## AT9 Acyl transferase 9, Oryza sativa [Q9LGQ6]

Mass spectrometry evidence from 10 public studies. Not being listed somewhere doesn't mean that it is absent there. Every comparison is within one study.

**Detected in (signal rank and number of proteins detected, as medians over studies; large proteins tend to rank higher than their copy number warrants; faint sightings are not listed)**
leaf (Oryza sativa with Magnaporthe oryzae) | #40 of 2300 (1 study)
shoot (Oryza sativa with Rhizoctonia solani) | #270 of 4300 (1 study)
seedling | #270 of 4200 (1 study)
shoot | #290 of 4300 (1 study)
leaf | #380 of 6800 (6 studies, 73 to 1800)
seed | #400 of 6000 (1 study)
cultured cells | #1200 of 1900 (1 study)

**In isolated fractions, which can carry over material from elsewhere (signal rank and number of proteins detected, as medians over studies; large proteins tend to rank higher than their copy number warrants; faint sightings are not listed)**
mature grain, starch granules | #280 of 1200 (1 study)
shoot, extracellular vesicles (Oryza sativa with Rhizoctonia solani) | #490 of 3300 (1 study)
shoot, extracellular vesicles | #530 of 3900 (1 study)